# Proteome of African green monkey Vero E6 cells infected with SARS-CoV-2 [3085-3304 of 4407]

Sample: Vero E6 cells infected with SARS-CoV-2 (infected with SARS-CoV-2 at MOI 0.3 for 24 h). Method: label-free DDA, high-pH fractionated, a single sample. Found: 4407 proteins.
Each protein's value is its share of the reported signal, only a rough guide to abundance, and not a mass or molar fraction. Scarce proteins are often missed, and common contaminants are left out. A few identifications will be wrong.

| Symbol | Accession | Protein name | Organism | Share (ppm) |
| --- | --- | --- | --- | --- |
| TERF2 | A0A0D9QVW3 | Telomeric repeat-binding factor | Chlorocebus sabaeus | 9.6 |
| CHMP6 | A0A0D9S4E6 | Charged multivesicular body protein 6 | Chlorocebus sabaeus | 9.6 |
| SIN3B | A0A0D9R059 | SIN3 transcription regulator family member B | Chlorocebus sabaeus | 9.6 |
| MARK2 | A0A0D9R3H8 | Non-specific serine/threonine protein kinase | Chlorocebus sabaeus | 9.6 |
| C9orf78 | A0A0D9RQ95 | Chromosome 9 open reading frame 78 | Chlorocebus sabaeus | 9.6 |
| ME1 | A0A0D9RXS9 | Malic enzyme | Chlorocebus sabaeus | 9.6 |
| STAMBP | A0A0D9RSK0 | STAM binding protein | Chlorocebus sabaeus | 9.6 |
| EMC6 | A0A0D9S994 | ER membrane protein complex subunit 6 | Chlorocebus sabaeus | 9.6 |
| TEP1 | A0A0D9RVW3 | Telomerase associated protein 1 | Chlorocebus sabaeus | 9.6 |
| PSMD9 | A0A0D9S4R7 | PDZ domain-containing protein | Chlorocebus sabaeus | 9.6 |
| A0A0D9RZQ8 | A0A0D9RZQ8 | Regulation of nuclear pre-mRNA domain containing 2 | Chlorocebus sabaeus | 9.6 |
| ARL6IP4 | A0A0D9S520 | ADP ribosylation factor like GTPase 6 interacting protein 4 | Chlorocebus sabaeus | 9.6 |
| ADAM17 | A0A0D9R472 | ADAM metallopeptidase domain 17 | Chlorocebus sabaeus | 9.6 |
| TIPRL | A0A0D9RF78 | TOR signaling pathway regulator | Chlorocebus sabaeus | 9.6 |
| A0A0D9QVH0 | A0A0D9QVH0 | DNA polymerase delta subunit 3 | Chlorocebus sabaeus | 9.6 |
| AP3B2 | A0A0D9RXI0 | AP-3 complex subunit beta | Chlorocebus sabaeus | 9.6 |
| PIR | A0A0D9RR29 | Pirin | Chlorocebus sabaeus | 9.6 |
| RBBP6 | A0A0D9R2L8 | RB binding protein 6, ubiquitin ligase | Chlorocebus sabaeus | 9.6 |
| BABAM1 | A0A0D9R019 | BRISC and BRCA1 A complex member 1 | Chlorocebus sabaeus | 9.5 |
| DPF2 | A0A0D9R5Y4 | Double PHD fingers 2 | Chlorocebus sabaeus | 9.5 |
| OTULIN | A0A0D9RXG5 | OTU deubiquitinase with linear linkage specificity | Chlorocebus sabaeus | 9.5 |
| AGK | A0A0D9R704 | Acylglycerol kinase | Chlorocebus sabaeus | 9.5 |
| PWP1 | A0A0D9S2Q1 | PWP1 homolog, endonuclein | Chlorocebus sabaeus | 9.5 |
| MGST1 | A0A0D9R7G0 | Microsomal glutathione S-transferase 1 | Chlorocebus sabaeus | 9.5 |
| GPAT3 | A0A0D9QWI0 | Glycerol-3-phosphate acyltransferase 3 | Chlorocebus sabaeus | 9.5 |
| MRPL34 | A0A0D9QZZ9 | Mitochondrial ribosomal protein L34 | Chlorocebus sabaeus | 9.5 |
| CHMP2B | A0A0D9R0U2 | Charged multivesicular body protein 2B | Chlorocebus sabaeus | 9.5 |
| DHX29 | A0A0D9RV97 | ATP-dependent RNA helicase DHX29 | Chlorocebus sabaeus | 9.5 |
| FBN3 | A0A0D9R6S4 | Fibrillin 3 | Chlorocebus sabaeus | 9.5 |
| METTL26 | A0A0D9RJL3 | Methyltransferase like 26 | Chlorocebus sabaeus | 9.5 |
| SLC12A4 | A0A0D9QVI7 | Solute carrier family 12 member 4 | Chlorocebus sabaeus | 9.5 |
| TUBB3 | A0A0D9S3A0 | Tubulin beta chain | Chlorocebus sabaeus | 9.5 |
| STAG2 | A0A0D9S0F3 | Stromal antigen 2 | Chlorocebus sabaeus | 9.4 |
| CCDC93 | A0A0D9RVF1 | Coiled-coil domain containing 93 | Chlorocebus sabaeus | 9.4 |
| SLMAP | A0A0D9RII5 | Sarcolemma associated protein | Chlorocebus sabaeus | 9.4 |
| CHD1L | A0A0D9S0K4 | Chromodomain helicase DNA binding protein 1 like | Chlorocebus sabaeus | 9.4 |
| GIT2 | A0A0D9S392 | GIT ArfGAP 2 | Chlorocebus sabaeus | 9.4 |
| ARHGAP29 | A0A0D9S6Q3 | Rho GTPase activating protein 29 | Chlorocebus sabaeus | 9.3 |
| GGA1 | A0A0D9R4S7 | Golgi associated, gamma adaptin ear containing, ARF binding protein 1 | Chlorocebus sabaeus | 9.3 |
| TBCE | A0A0D9RCG8 | CAP-Gly domain-containing protein | Chlorocebus sabaeus | 9.3 |
| IFI44 | A0A0D9S6X2 | Interferon induced protein 44 | Chlorocebus sabaeus | 9.3 |
| RECQL5 | A0A0D9QXS9 | ATP-dependent DNA helicase | Chlorocebus sabaeus | 9.3 |
| RBFOX1 | A0A0D9R8Q5 | RNA binding protein fox-1 homolog 1 | Chlorocebus sabaeus | 9.3 |
| PIGO | A0A0D9RD25 | Phosphatidylinositol glycan anchor biosynthesis class O | Chlorocebus sabaeus | 9.3 |
| TXLNG | A0A0D9RQM7 | Taxilin gamma | Chlorocebus sabaeus | 9.3 |
| NPEPL1 | A0A0D9RSR7 | Aminopeptidase like 1 | Chlorocebus sabaeus | 9.3 |
| HDDC3 | A0A0D9RWW9 | HD domain containing 3 | Chlorocebus sabaeus | 9.3 |
| TRMT5 | A0A0D9RNV8 | tRNA (guanine(37)-N1)-methyltransferase | Chlorocebus sabaeus | 9.3 |
| DNAJC2 | A0A0D9RH45 | DnaJ heat shock protein family (Hsp40) member C2 | Chlorocebus sabaeus | 9.2 |
| STX3 | A0A0D9R1A9 | Syntaxin 3 | Chlorocebus sabaeus | 9.2 |
| PPAT | A0A0D9QYE6 | Amidophosphoribosyltransferase | Chlorocebus sabaeus | 9.2 |
| CSRP1 | A0A0D9RNF7 | Cysteine and glycine rich protein 1 | Chlorocebus sabaeus | 9.2 |
| LDLR | A0A0D9R3F1 | Low density lipoprotein receptor | Chlorocebus sabaeus | 9.2 |
| PCM1 | A0A0D9RW04 | Pericentriolar material 1 | Chlorocebus sabaeus | 9.2 |
| TMEM106B | A0A0D9RLH6 | Transmembrane protein 106B | Chlorocebus sabaeus | 9.2 |
| CLIP1 | A0A0D9S4W6 | CAP-Gly domain containing linker protein 1 | Chlorocebus sabaeus | 9.1 |
| CWF19L1 | A0A0D9R012 | CWF19 like cell cycle control factor 1 | Chlorocebus sabaeus | 9.1 |
| CHMP3 | A0A0D9RUX3 | Charged multivesicular body protein 3 | Chlorocebus sabaeus | 9.1 |
| SYNM | A0A0D9RWK3 | Synemin | Chlorocebus sabaeus | 9.1 |
| AKT1S1 | A0A0D9S431 | AKT1 substrate 1 | Chlorocebus sabaeus | 9.1 |
| POLR1B | A0A0D9RW48 | DNA-directed RNA polymerase subunit beta | Chlorocebus sabaeus | 9.1 |
| NEDD1 | A0A0D9S0W5 | NEDD1 gamma-tubulin ring complex targeting factor | Chlorocebus sabaeus | 9.1 |
| RTL1 | A0A0D9SDZ3 | Retrotransposon Gag like 1 | Chlorocebus sabaeus | 9.1 |
| CSNK1D | A0A0D9S4V6 | Casein kinase 1 delta | Chlorocebus sabaeus | 9.1 |
| RFX4 | A0A0D9S2J7 | Regulatory factor X4 | Chlorocebus sabaeus | 9.1 |
| UBA5 | A0A0D9RDX8 | Ubiquitin like modifier activating enzyme 5 | Chlorocebus sabaeus | 9.1 |
| STK24 | A0A0D9RY58 | Serine/threonine kinase 24 | Chlorocebus sabaeus | 9.1 |
| PYCR1 | A0A0D9S4P7 | Pyrroline-5-carboxylate reductase | Chlorocebus sabaeus | 9 |
| NCBP2 | A0A0D9R8M8 | Nuclear cap-binding protein subunit 2 | Chlorocebus sabaeus | 9 |
| GOLGA2 | A0A0D9RNN4 | Golgin A2 | Chlorocebus sabaeus | 9 |
| OGFR | A0A0D9RUA2 | Opioid growth factor receptor | Chlorocebus sabaeus | 9 |
| NDUFB11 | A0A0D9RMS4 | NADH:ubiquinone oxidoreductase subunit B11 | Chlorocebus sabaeus | 9 |
| EEFSEC | A0A0D9R8C2 | Eukaryotic elongation factor, selenocysteine-tRNA specific | Chlorocebus sabaeus | 9 |
| A0A0D9R891 | A0A0D9R891 | CTP_transf_like domain-containing protein | Chlorocebus sabaeus | 9 |
| TBC1D1 | A0A0D9RWB5 | TBC1 domain family member 1 | Chlorocebus sabaeus | 9 |
| OTUD4 | A0A0D9S175 | OTU deubiquitinase 4 | Chlorocebus sabaeus | 9 |
| NAA35 | A0A0D9R516 | N(alpha)-acetyltransferase 35, NatC auxiliary subunit | Chlorocebus sabaeus | 9 |
| BAIAP2L1 | A0A0D9RYU1 | BAI1 associated protein 2 like 1 | Chlorocebus sabaeus | 8.9 |
| DHX58 | A0A0D9S268 | DExH-box helicase 58 | Chlorocebus sabaeus | 8.9 |
| PTDSS1 | A0A0D9RJ15 | Phosphatidylserine synthase 1 | Chlorocebus sabaeus | 8.9 |
| TOR2A | A0A0D9RMV0 | Torsin | Chlorocebus sabaeus | 8.9 |
| TJP3 | A0A0D9RF10 | Tight junction protein 3 | Chlorocebus sabaeus | 8.9 |
| TADA3 | A0A0D9RDW3 | Transcriptional adaptor 3 | Chlorocebus sabaeus | 8.9 |
| USP15 | A0A0D9QWY1 | Ubiquitin carboxyl-terminal hydrolase | Chlorocebus sabaeus | 8.9 |
| RIPK1 | A0A0D9R4F3 | Receptor interacting serine/threonine kinase 1 | Chlorocebus sabaeus | 8.9 |
| OGFOD3 | A0A0D9S4X7 | 2-oxoglutarate and iron dependent oxygenase domain containing 3 | Chlorocebus sabaeus | 8.9 |
| HAO2 | A0A0D9S625 | Hydroxyacid oxidase 2 | Chlorocebus sabaeus | 8.9 |
| KIRREL1 | A0A0D9S477 | Kirre like nephrin family adhesion molecule 1 | Chlorocebus sabaeus | 8.9 |
| MEPCE | A0A0D9RZ76 | Methylphosphate capping enzyme | Chlorocebus sabaeus | 8.8 |
| IFT140 | A0A0D9RGL3 | Intraflagellar transport 140 | Chlorocebus sabaeus | 8.8 |
| SHFL | A0A0D9R508 | Shiftless antiviral inhibitor of ribosomal frameshifting | Chlorocebus sabaeus | 8.8 |
| MARCKS | A0A0D9RT26 | Myristoylated alanine rich protein kinase C substrate | Chlorocebus sabaeus | 8.8 |
| SPHKAP | A0A0D9R3Z6 | SPHK1 interactor, AKAP domain containing | Chlorocebus sabaeus | 8.8 |
| TRRAP | A0A0D9RYV0 | Transformation/transcription domain associated protein | Chlorocebus sabaeus | 8.8 |
| UBXN6 | A0A0D9RDT5 | UBX domain protein 6 | Chlorocebus sabaeus | 8.8 |
| HMBS | A0A0D9S3R9 | Hydroxymethylbilane synthase | Chlorocebus sabaeus | 8.8 |
| ARPIN | A0A0D9RX23 | Clat_adaptor_s domain-containing protein | Chlorocebus sabaeus | 8.8 |
| FAM91A1 | A0A0D9RDE8 | Family with sequence similarity 91 member A1 | Chlorocebus sabaeus | 8.8 |
| MGME1 | A0A0D9RGL2 | Mitochondrial genome maintenance exonuclease 1 | Chlorocebus sabaeus | 8.8 |
| DPP4 | A0A0D9RSY5 | Dipeptidyl peptidase 4 | Chlorocebus sabaeus | 8.7 |
| RBM42 | A0A0D9QWM1 | RNA binding motif protein 42 | Chlorocebus sabaeus | 8.7 |
| CHD5 | A0A0D9S8T5 | Chromodomain helicase DNA binding protein 5 | Chlorocebus sabaeus | 8.7 |
| FTO | A0A0D9QZ22 | FTO alpha-ketoglutarate dependent dioxygenase | Chlorocebus sabaeus | 8.7 |
| NDUFAF2 | A0A0D9RU25 | NADH:ubiquinone oxidoreductase complex assembly factor 2 | Chlorocebus sabaeus | 8.7 |
| KRI1 | A0A0D9R432 | KRI1 homolog | Chlorocebus sabaeus | 8.7 |
| USP47 | A0A0D9QX69 | Ubiquitin specific peptidase 47 | Chlorocebus sabaeus | 8.7 |
| FAM114A1 | A0A0D9RWD6 | Family with sequence similarity 114 member A1 | Chlorocebus sabaeus | 8.7 |
| EPB41 | A0A0D9S802 | Erythrocyte membrane protein band 4.1 | Chlorocebus sabaeus | 8.7 |
| PTPMT1 | A0A0D9R0G0 | Protein tyrosine phosphatase mitochondrial 1 | Chlorocebus sabaeus | 8.6 |
| PDE6D | A0A0D9R2T2 | Retinal rod rhodopsin-sensitive cGMP 3,5-cyclic phosphodiesterase subunit delta | Chlorocebus sabaeus | 8.6 |
| MTR | A0A0D9RBF8 | Methionine synthase | Chlorocebus sabaeus | 8.5 |
| TMEM192 | A0A0D9S1X5 | Transmembrane protein 192 | Chlorocebus sabaeus | 8.5 |
| ARFIP2 | A0A0D9QWC9 | ADP ribosylation factor interacting protein 2 | Chlorocebus sabaeus | 8.5 |
| RAB8B | A0A0D9RIS4 | RAB8B, member RAS oncogene family | Chlorocebus sabaeus | 8.5 |
| MTCH1 | A0A0D9RDB8 | Mitochondrial carrier 1 | Chlorocebus sabaeus | 8.5 |
| COQ6 | A0A0D9RJM1 | Ubiquinone biosynthesis monooxygenase COQ6, mitochondrial | Chlorocebus sabaeus | 8.5 |
| COMMD5 | A0A0D9SBC3 | COMM domain containing 5 | Chlorocebus sabaeus | 8.5 |
| RBM7 | A0A0D9S350 | RRM domain-containing protein | Chlorocebus sabaeus | 8.5 |
| DERL1 | A0A0D9RE57 | Derlin | Chlorocebus sabaeus | 8.5 |
| RPP30 | A0A0D9R2Z2 | Ribonuclease P/MRP subunit p30 | Chlorocebus sabaeus | 8.5 |
| TEAD1 | A0A0D9QXB6 | TEA domain transcription factor 1 | Chlorocebus sabaeus | 8.5 |
| SLC22A11 | A0A0D9R4F8 | Solute carrier family 22 member 11 | Chlorocebus sabaeus | 8.4 |
| NDUFAF4 | A0A0D9RPV4 | NADH:ubiquinone oxidoreductase complex assembly factor 4 | Chlorocebus sabaeus | 8.4 |
| CERS2 | A0A0D9RZK9 | Ceramide synthase 2 | Chlorocebus sabaeus | 8.4 |
| KAT7 | A0A0D9QYR9 | Histone acetyltransferase | Chlorocebus sabaeus | 8.4 |
| RCC1L | A0A0D9S091 | RCC1 like | Chlorocebus sabaeus | 8.4 |
| RBM15B | A0A0D9SBR9 | RNA binding motif protein 15B | Chlorocebus sabaeus | 8.4 |
| KLHL6 | A0A0D9RLD6 | Kelch like family member 6 | Chlorocebus sabaeus | 8.4 |
| NHP2 | A0A0D9R8K9 | Ribonucloprotein | Chlorocebus sabaeus | 8.4 |
| MMS19 | A0A0D9R0N1 | MMS19 homolog, cytosolic iron-sulfur assembly component | Chlorocebus sabaeus | 8.4 |
| RBM19 | A0A0D9S498 | RNA binding motif protein 19 | Chlorocebus sabaeus | 8.4 |
| GFER | A0A0D9RFH6 | Sulfhydryl oxidase | Chlorocebus sabaeus | 8.3 |
| MPP6 | A0A0D9RNQ6 | Membrane palmitoylated protein 6 | Chlorocebus sabaeus | 8.3 |
| EMC8 | A0A0D9S207 | ER membrane protein complex subunit 8 | Chlorocebus sabaeus | 8.3 |
| A0A0D9RMA0 | A0A0D9RMA0 | Uncharacterized protein | Chlorocebus sabaeus | 8.3 |
| MBLAC2 | A0A0D9RQH0 | Metallo-beta-lactamase domain containing 2 | Chlorocebus sabaeus | 8.3 |
| TMEM263 | A0A0D9S2L8 | Transmembrane protein 263 | Chlorocebus sabaeus | 8.3 |
| QRSL1 | A0A0D9RQS1 | Glutamyl-tRNA(Gln) amidotransferase subunit A, mitochondrial | Chlorocebus sabaeus | 8.3 |
| GOLGA3 | A0A0D9S5R6 | Golgin A3 | Chlorocebus sabaeus | 8.3 |
| NADH5 | M9N9W6 | NADH-ubiquinone oxidoreductase chain 5 | Chlorocebus sabaeus | 8.3 |
| KPNA4 | A0A0D9RIK2 | Importin subunit alpha | Chlorocebus sabaeus | 8.2 |
| ZFYVE16 | A0A0D9RRL5 | Zinc finger FYVE-type containing 16 | Chlorocebus sabaeus | 8.2 |
| MRPS2 | A0A0D9RSW7 | Mitochondrial ribosomal protein S2 | Chlorocebus sabaeus | 8.2 |
| CNBP | A0A0D9R8Y5 | CCHC-type zinc finger nucleic acid binding protein | Chlorocebus sabaeus | 8.2 |
| WDHD1 | A0A0D9RQA4 | WD repeat and HMG-box DNA binding protein 1 | Chlorocebus sabaeus | 8.2 |
| NDUFA7 | A0A0D9R6Q9 | NADH dehydrogenase [ubiquinone] 1 alpha subcomplex subunit 7 | Chlorocebus sabaeus | 8.2 |
| VPS11 | A0A0D9S3R5 | Vacuolar protein sorting-associated protein 11 homolog | Chlorocebus sabaeus | 8.2 |
| RTF1 | A0A0D9R5V3 | RTF1 homolog, Paf1/RNA polymerase II complex component | Chlorocebus sabaeus | 8.2 |
| A0A0D9R302 | A0A0D9R302 | Protein kinase domain-containing protein | Chlorocebus sabaeus | 8.2 |
| CCDC88C | A0A0D9RG48 | Coiled-coil domain containing 88C | Chlorocebus sabaeus | 8.2 |
| NT5C3A | A0A0D9RQT3 | 5-nucleotidase | Chlorocebus sabaeus | 8.2 |
| HAX1 | A0A0D9S5G1 | HCLS1-associated protein X-1 | Chlorocebus sabaeus | 8.2 |
| ABHD14B | A0A0D9RN65 | Abhydrolase domain containing 14B | Chlorocebus sabaeus | 8.2 |
| LMTK2 | A0A0D9RYT0 | Lemur tyrosine kinase 2 | Chlorocebus sabaeus | 8.1 |
| KCTD12 | A0A0D9SBB6 | Potassium channel tetramerization domain containing 12 | Chlorocebus sabaeus | 8.1 |
| MIOS | A0A0D9RKW8 | Meiosis regulator for oocyte development | Chlorocebus sabaeus | 8.1 |
| GAN | A0A0D9S122 | Gigaxonin | Chlorocebus sabaeus | 8.1 |
| C19orf53 | A0A0D9R296 | Chromosome 19 open reading frame 53 | Chlorocebus sabaeus | 8.1 |
| CDC40 | A0A0D9RSF3 | Cell division cycle 40 | Chlorocebus sabaeus | 8.1 |
| GGA3 | A0A0D9QXG3 | Golgi associated, gamma adaptin ear containing, ARF binding protein 3 | Chlorocebus sabaeus | 8.1 |
| ZFP91 | A0A0D9R137 | E3 ubiquitin-protein ligase ZFP91 | Chlorocebus sabaeus | 8.1 |
| ZNF384 | A0A0D9RDA0 | Zinc finger protein 384 | Chlorocebus sabaeus | 8.1 |
| COIL | A0A0D9QZX2 | Coilin | Chlorocebus sabaeus | 8 |
| FBXO7 | A0A0D9R7F2 | F-box protein 7 | Chlorocebus sabaeus | 8 |
| UQCR10 | A0A0D9RB67 | Ubiquinol-cytochrome c reductase, complex III subunit X | Chlorocebus sabaeus | 8 |
| ECE1 | A0A0D9S8B6 | Endothelin converting enzyme 1 | Chlorocebus sabaeus | 8 |
| KIF1A | A0A0D9R0V1 | Kinesin family member 1A | Chlorocebus sabaeus | 8 |
| SPCS3 | A0A0D9S278 | Signal peptidase complex subunit 3 | Chlorocebus sabaeus | 8 |
| MTIF3 | A0A0D9RZG2 | Mitochondrial translational initiation factor 3 | Chlorocebus sabaeus | 8 |
| KIF11 | A0A0D9R2K0 | Kinesin family member 11 | Chlorocebus sabaeus | 8 |
| CLPTM1 | A0A0D9S1S1 | CLPTM1 regulator of GABA type A receptor forward trafficking | Chlorocebus sabaeus | 8 |
| A0A0D9QZM0 | A0A0D9QZM0 | Aladin seven-bladed propeller domain-containing protein | Chlorocebus sabaeus | 8 |
| GTF2E1 | A0A0D9R498 | General transcription factor IIE subunit 1 | Chlorocebus sabaeus | 8 |
| STAG1 | A0A0D9RES5 | Stromal antigen 1 | Chlorocebus sabaeus | 8 |
| PLEKHF2 | A0A0D9SB87 | Pleckstrin homology and FYVE domain containing 2 | Chlorocebus sabaeus | 8 |
| A0A0D9S9E6 | A0A0D9S9E6 | Factor VIII intron 22 protein | Chlorocebus sabaeus | 8 |
| PLD3 | A0A0D9QUS0 | Phospholipase D family member 3 | Chlorocebus sabaeus | 8 |
| GOSR2 | A0A0D9QUR8 | Golgi SNAP receptor complex member 2 | Chlorocebus sabaeus | 8 |
| NDUFB3 | A0A0D9REI8 | NADH:ubiquinone oxidoreductase subunit B3 | Chlorocebus sabaeus | 7.9 |
| ERLEC1 | A0A0D9RMW1 | Endoplasmic reticulum lectin 1 | Chlorocebus sabaeus | 7.9 |
| PPP1R9B | A0A0D9QYV6 | Protein phosphatase 1 regulatory subunit 9B | Chlorocebus sabaeus | 7.9 |
| RICTOR | A0A0D9RWN0 | RPTOR independent companion of MTOR complex 2 | Chlorocebus sabaeus | 7.9 |
| PPT1 | A0A0D9S7N4 | Palmitoyl-protein thioesterase 1 | Chlorocebus sabaeus | 7.9 |
| COG2 | A0A0D9RDV8 | Component of oligomeric golgi complex 2 | Chlorocebus sabaeus | 7.9 |
| ZNF512 | A0A0D9RCN2 | Zinc finger protein 512 | Chlorocebus sabaeus | 7.9 |
| A0A0D9SAK5 | A0A0D9SAK5 | MICOS complex subunit | Chlorocebus sabaeus | 7.9 |
| EPHB2 | A0A0D9S8A2 | EPH receptor B2 | Chlorocebus sabaeus | 7.9 |
| GIPC1 | A0A0D9R1Y8 | GIPC PDZ domain containing family member 1 | Chlorocebus sabaeus | 7.9 |
| JPT2 | A0A0D9RGG2 | Jupiter microtubule associated homolog 2 | Chlorocebus sabaeus | 7.9 |
| TRMT6 | A0A0D9RLX9 | tRNA (adenine(58)-N(1))-methyltransferase non-catalytic subunit TRM6 | Chlorocebus sabaeus | 7.9 |
| NCBP3 | A0A0D9RM27 | Nuclear cap binding subunit 3 | Chlorocebus sabaeus | 7.8 |
| AKT2 | A0A0D9QUT3 | Non-specific serine/threonine protein kinase | Chlorocebus sabaeus | 7.8 |
| MINPP1 | A0A0D9R3P3 | Multiple inositol-polyphosphate phosphatase 1 | Chlorocebus sabaeus | 7.8 |
| SPNS1 | A0A0D9R1Z8 | Sphingolipid transporter 1 (putative) | Chlorocebus sabaeus | 7.8 |
| TLE1 | A0A0D9R5R3 | TLE family member 1, transcriptional corepressor | Chlorocebus sabaeus | 7.8 |
| TRMT1 | A0A0D9R2E8 | tRNA (guanine(26)-N(2))-dimethyltransferase | Chlorocebus sabaeus | 7.8 |
| NFYC | A0A0D9S7M3 | Nuclear transcription factor Y subunit gamma | Chlorocebus sabaeus | 7.8 |
| SPP1 | A0A0D9QWB5 | Secreted phosphoprotein 1 | Chlorocebus sabaeus | 7.8 |
| RIOK1 | A0A0D9R4X4 | Serine/threonine-protein kinase RIO1 | Chlorocebus sabaeus | 7.8 |
| VWA1 | A0A0D9S8X6 | von Willebrand factor A domain containing 1 | Chlorocebus sabaeus | 7.8 |
| PDF | A0A0D9QVU3 | Peptide deformylase | Chlorocebus sabaeus | 7.8 |
| CCDC50 | A0A0D9R9D1 | Coiled-coil domain containing 50 | Chlorocebus sabaeus | 7.8 |
| GTF2B | A0A0D9S6T9 | General transcription factor IIB | Chlorocebus sabaeus | 7.8 |
| UAP1L1 | A0A0D9RV80 | UDP-N-acetylglucosamine pyrophosphorylase 1 like 1 | Chlorocebus sabaeus | 7.8 |
| PLEKHA1 | A0A0D9QX51 | Pleckstrin homology domain containing A1 | Chlorocebus sabaeus | 7.7 |
| DIMT1 | A0A0D9RTZ2 | rRNA adenine N(6)-methyltransferase | Chlorocebus sabaeus | 7.7 |
| CYFIP2 | A0A0D9RE47 | Cytoplasmic FMR1-interacting protein | Chlorocebus sabaeus | 7.7 |
| NDUFC2 | I3XK04 | NADH dehydrogenase [ubiquinone] 1 subunit C2 | Chlorocebus sabaeus | 7.7 |
| COMMD2 | A0A0D9RGH2 | COMM domain containing 2 | Chlorocebus sabaeus | 7.7 |
| KMT2B | A0A0D9QWI9 | Lysine methyltransferase 2B | Chlorocebus sabaeus | 7.7 |
| DNAJB6 | A0A0D9R279 | DnaJ heat shock protein family (Hsp40) member B6 | Chlorocebus sabaeus | 7.7 |
| PLCG1 | A0A0D9RNA6 | Phosphoinositide phospholipase C | Chlorocebus sabaeus | 7.7 |
| FMNL3 | A0A0D9R173 | Formin like 3 | Chlorocebus sabaeus | 7.7 |
| SRPK1 | A0A0D9RCC8 | Protein kinase domain-containing protein | Chlorocebus sabaeus | 7.7 |
| PPP2R5C | A0A0D9RD40 | Serine/threonine-protein phosphatase 2A 56 kDa regulatory subunit | Chlorocebus sabaeus | 7.7 |
| REXO2 | A0A0D9S352 | RNA exonuclease 2 | Chlorocebus sabaeus | 7.7 |
| PAXX | A0A0D9RUB1 | PAXX non-homologous end joining factor | Chlorocebus sabaeus | 7.7 |
| SESTD1 | A0A0D9RKI1 | SEC14 and spectrin domain containing 1 | Chlorocebus sabaeus | 7.6 |
| E | P0DTC4 | Envelope small membrane protein | Severe acute respiratory syndrome coronavirus 2 | 7.6 |
| A0A0D9RGF4 | A0A0D9RGF4 | Kidney epithelial small glutamine rich tricopeptide-containing protein alpha | Chlorocebus sabaeus | 7.6 |